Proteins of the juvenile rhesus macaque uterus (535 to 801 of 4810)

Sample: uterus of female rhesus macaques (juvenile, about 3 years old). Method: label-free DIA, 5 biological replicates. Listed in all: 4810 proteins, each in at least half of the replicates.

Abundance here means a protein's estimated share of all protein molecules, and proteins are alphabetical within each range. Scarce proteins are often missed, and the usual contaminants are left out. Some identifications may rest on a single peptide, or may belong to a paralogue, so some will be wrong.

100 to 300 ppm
gene or accession,protein
A0A0H4LJM0,Immunglobulin light chain variable region
A0A1D5Q4L3,
A0A1D5Q6M9,
A0A1D5Q6N8,
A0A1D5Q909,
A0A1D5QBE0,
A0A1D5QCV8,
A0A1D5QD84,
A0A1D5QD87,
A0A1D5QGS0,
A0A1D5QPG0,
A0A1D5QQW6,
A0A1D5QT60,
A0A1D5QVT4,
A0A1D5QWN7,
A0A1D5R3Z1,
A0A1D5R4U5,
A0A1D5RD58,
A0A1D5RDJ3,
A0A1D5RIA2,
ACO2,"Aconitate hydratase, mitochondrial"
AKAP12,A-kinase anchoring protein 12
ALDH6A1,"Methylmalonate-semialdehyde/malonate-semialdehyde dehydrogenase [acylating], mitochondrial"
AMBP,Protein AMBP
ANXA11,Annexin
APOA1BP,NAD(P)H-hydrate epimerase
APOE,Apolipoprotein E
ARHGDIB,Rho GDP dissociation inhibitor beta
ARL6IP5,PRA1 family protein
ARPC3,Actin-related protein 2/3 complex subunit 3
ATIC,Bifunctional purine biosynthesis protein ATIC
ATP1A2,Sodium/potassium-transporting ATPase subunit alpha
ATP5PD,"ATP synthase peripheral stalk subunit d, mitochondrial"
B2M,Beta-2-microglobulin
BCAM,Basal cell adhesion molecule
BMP2K,non-specific serine/threonine protein kinase
C10orf116,Adipose specific 2
C4B,Complement C4-B preproprotein
CAPN2,Calpain-2 catalytic subunit
CAPZA2,F-actin-capping protein subunit alpha
CCT2,T-complex protein 1 subunit beta
CCT4,T-complex protein 1 subunit delta
CNDP1,Cytosolic non-specific dipeptidase
CNN3,Calponin
DDX1,ATP-dependent RNA helicase
DECR1,"2,4-dienoyl-CoA reductase [(3E)-enoyl-CoA-producing], mitochondrial"
EGK_05014,Low molecular weight phosphotyrosine protein phosphatase
EGK_10489,Cytochrome c oxidase subunit 6B1
EGK_15761,Septin
EGK_19775,hexokinase
EIF6,Eukaryotic translation initiation factor 6
ELOA,Large ribosomal subunit protein uL5
ERP29,Endoplasmic reticulum resident protein 29
F6QPG9,
F6SHW5,
F6W502,
F6WTT7,
F6Y7M3,
F7F0H8,
F7FFN3,
F7FNK7,40S ribosomal protein S25
F7H1H7,
F7HK90,
F7HNJ3,
FAU,FAU ubiquitin like and ribosomal protein S30 fusion
FKBP2,peptidylprolyl isomerase
GALK1,Galactokinase
GDI1,Rab GDP dissociation inhibitor
GJA8,Gap junction protein
GSTO1,Glutathione S-transferase omega
H2AC20,Histone H2A
H9H2M7,
HAT1,Histone acetyltransferase type B catalytic subunit
HDGF,Heparin binding growth factor
HINT1,Histidine triad nucleotide-binding protein 1
HSPA9,"Stress-70 protein, mitochondrial"
I2CYD2,
IFITM10,Cathepsin D
ITGA5,Integrin alpha-5
KRT19,"Keratin, type I cytoskeletal 19"
LOC695267,Supervillin
LOC696134,Uncharacterized protein
LRP1,Prolow-density lipoprotein receptor-related protein 1
MAPK3,Mitogen-activated protein kinase
MB,Myoglobin
MCAM,Cell surface glycoprotein MUC18
MGST2,Microsomal glutathione S-transferase 2
MYO9B,Myosin-IXb isoform 1
NACA,Nascent polypeptide associated complex subunit alpha
OLFML3,Homeodomain interacting protein kinase 1
PAFAH1B3,Platelet-activating factor acetylhydrolase IB subunit alpha1
PDCD6IP,Programmed cell death 6-interacting protein
PDLIM3,PDZ and LIM domain protein 3
PGK2,Phosphoglycerate kinase
PGLS,6-phosphogluconolactonase
PGRMC2,Membrane-associated progesterone receptor component 2
PML,Protein PML
PSMA1,Proteasome subunit alpha type
PTPA,Serine/threonine-protein phosphatase 2A activator
PYGB,"Alpha-1,4 glucan phosphorylase"
RPL30,Large ribosomal subunit protein eL30
RPL38,Large ribosomal subunit protein eL38
RPS13,Small ribosomal subunit protein uS15
RPS19,Small ribosomal subunit protein eS19
SEPTIN8,Septin
SLMAP,Sarcolemmal membrane-associated protein
SNRPD2,Small nuclear ribonucleoprotein Sm D2
SNRPD3,Small nuclear ribonucleoprotein Sm D3
SNX3,Sorting nexin-3
SOD2,"Superoxide dismutase [Mn], mitochondrial"
SORBS3,Vinexin
SUB1,Activated RNA polymerase II transcriptional coactivator p15
TAF15,TATA-box binding protein associated factor 15
TCP1,T-complex protein 1 subunit alpha
TXNDC5,Thioredoxin domain-containing protein 5
UBE2I,Ubiquitin conjugating enzyme E2 I
UGP2,UTP--glucose-1-phosphate uridylyltransferase
VDAC2,Non-selective voltage-gated ion channel VDAC2
VDAC3,Non-selective voltage-gated ion channel VDAC3
VPS35,Vacuolar protein sorting-associated protein 35

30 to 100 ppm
id,description
A0A1D5Q0P6,
A0A1D5Q284,
A0A1D5Q2C4,
A0A1D5QBF8,
A0A1D5QEU0,
A0A1D5QFN7,
A0A1D5QFW7,
A0A1D5QL29,
A0A1D5QPJ7,
A0A1D5QQM1,
A0A1D5QZ96,
A0A1D5QZG2,
A0A1D5R1M9,S-phase kinase-associated protein 1
A0A1D5R4N2,
A0A1D5R9T9,
A0A1D5RFU5,
A0A1D5RKP9,
A0A1D5RL54,
ABHD14B,Putative protein-lysine deacylase ABHD14B
ACAT1,"Acetyl-CoA acetyltransferase, mitochondrial"
AGR2,"Anterior gradient 2, protein disulphide isomerase family member"
AHRR,Programmed cell death protein 6
AK2,"Adenylate kinase 2, mitochondrial"
AK3,Adenylate kinase 3
AKR1C1,Aldo-keto reductase family 1 member C1
ALDH1L2,10-formyltetrahydrofolate dehydrogenase
ALDH7A1,Alpha-aminoadipic semialdehyde dehydrogenase
ARPC1A,Actin-related protein 2/3 complex subunit
ARPC2,Arp2/3 complex 34 kDa subunit
ATP1A1,Sodium/potassium-transporting ATPase subunit alpha
ATP5MF,"Pentatricopeptide repeat-containing protein 1, mitochondrial"
BAG2,BAG family molecular chaperone regulator 2
CAPG,Macrophage-capping protein
CBR1,Carbonyl reductase (NADPH)
CBX1,Chromobox 1
CCT7,T-complex protein 1 subunit eta
CDA,Cytidine deaminase
CDC37,Hsp90 co-chaperone Cdc37
CLTA,Clathrin light chain
COX5A,"Cytochrome c oxidase subunit 5A, mitochondrial"
CROCC,"Ciliary rootlet coiled-coil, rootletin"
CTTN,Src substrate cortactin
DCTN2,Dynactin subunit 2
DDAH1,Dimethylarginine dimethylaminohydrolase 1
DDB1,DNA damage-binding protein 1
DDOST,Dolichyl-diphosphooligosaccharide--protein glycosyltransferase 48 kDa subunit
DDX3X,RNA helicase
DLD,Dihydrolipoyl dehydrogenase
DOP1B,DOP1 leucine zipper like protein B
EDF1,Endothelial differentiation-related factor 1
EFEMP2,EGF-containing fibulin-like extracellular matrix protein 2
EGK_01349,Tropomyosin alpha-3 chain
EGK_03076,Xaa-Pro aminopeptidase 3
EGK_04781,Tensin-1
EGK_14422,Tubulin beta chain
EGK_14778,Small ribosomal subunit protein uS13
EGK_14818,Ribosomal protein
EGK_19347,Transformation-related gene 16 protein
EMD,Emerin
EPB41L2,Band 4.1-like protein 2 isoform a
ERICH3,Quinone oxidoreductase
F6W271,
F6WPP9,
F6X927,
F6XR95,
F6ZDE9,
F7AD80,
F7EGP4,
F7EU16,
F7FKY6,
F7FYX9,
F7G702,
FANCI,FA complementation group I
FBL,Fibrillarin
FKBP1A,peptidylprolyl isomerase
FMN1,Formin 1
FMO1,Flavin-containing monooxygenase
G7MS41,
GLRX,Glutaredoxin-1
GPX1,Glutathione peroxidase
H9H302,Immunoglobulin lambda variable 3-9
HDGFL3,HDGF like 3
HNMT,Histamine N-methyltransferase
HNRNPA0,Heterogeneous nuclear ribonucleoprotein A0
HNRNPF,Heterogeneous nuclear ribonucleoprotein F
HNRNPL,Heteroous nuclear ribonucleoprotein L
HSPA4,Heat shock 70 kDa protein 4
I2CUK8,
ILF3,Interleukin enhancer binding factor 3
ISYNA1,Inositol-3-phosphate synthase 1
KHDRBS1,"KH domain-containing, RNA-binding, signal transduction-associated protein 1"
LGALS3,Galectin
LMOD3,Leiomodin-3
LOC100425930,Tryptase delta 1
LOC694289,Guanine nucleotide-binding protein G(s) subunit alpha
LOC705178,"Cytochrome b-c1 complex subunit Rieske, mitochondrial"
LTBP4,Latent-transforming growth factor beta-binding protein 4
MYL1,"Myosin light chain 1/3, skeletal muscle isoform"
MYO5C,Myosin VC
NDUFS1,"NADH-ubiquinone oxidoreductase 75 kDa subunit, mitochondrial"
NPEPPS,Aminopeptidase
NPTN,Neuroplastin
PA2G4,Proliferation-associated protein 2G4
PCMT1,Protein-L-isoaspartate O-methyltransferase
PCOLCE,Procollagen C-endopeptidase enhancer 1
PDLIM5,PDZ and LIM domain 5
PGD,"6-phosphogluconate dehydrogenase, decarboxylating"
PPA1,Inorganic pyrophosphatase
PPP1CB,Serine/threonine-protein phosphatase
PRDX4,thioredoxin-dependent peroxiredoxin
PSMA4,Proteasome subunit alpha type
PSMA5,Proteasome subunit alpha type
PSMB4,Proteasome subunit beta
PYGL,"Alpha-1,4 glucan phosphorylase"
QPRT,Nicotinate-nucleotide pyrophosphorylase [carboxylating]
RALY,RALY heteroous nuclear ribonucleoprotein
RBP1,Retinol binding protein 1
RCC1,Regulator of chromosome condensation
RCN1,Reticulocalbin-1
RHOC,Rho-related GTP-binding protein RhoC
RPL14,Large ribosomal subunit protein eL14
RPL23,Large ribosomal subunit protein uL14
RPL27,60S ribosomal protein L27
RPL31,Large ribosomal subunit protein eL31
RPL6,60S ribosomal protein L6
RPL7,Large ribosomal subunit protein uL30
RPS8,40S ribosomal protein S8
RUVBL2,RuvB-like helicase
SAMHD1,Deoxynucleoside triphosphate triphosphohydrolase SAMHD1
SDHA,"Succinate dehydrogenase [ubiquinone] flavoprotein subunit, mitochondrial"
SIPA1L3,Signal induced proliferation associated 1 like 3
SLC25A24,Mitochondrial adenyl nucleotide antiporter SLC25A24
SND1,Staphylococcal nuclease domain-containing protein
SRP9,Signal recognition particle 9 kDa protein
SRSF4,Serine and arginine rich splicing factor 4
SSB,La ribonucleoprotein
SSBP1,"Single-stranded DNA-binding protein, mitochondrial"
STOML3,Stomatin like 3
SUCLG1,"Succinate--CoA ligase [ADP/GDP-forming] subunit alpha, mitochondrial"
SYPL1,Synaptophysin like 1
TIMM9,Mitochondrial import inner membrane translocase subunit
TRIM72,RNA-binding protein FUS
UCHL1,Ubiquitin carboxyl-terminal hydrolase
UQCRC2,Ubiquinol-cytochrome c reductase core protein II
UTP14A,UTP14A small subunit processome component
VCAN,Versican core protein
VWA1,von Willebrand factor A domain-containing protein 1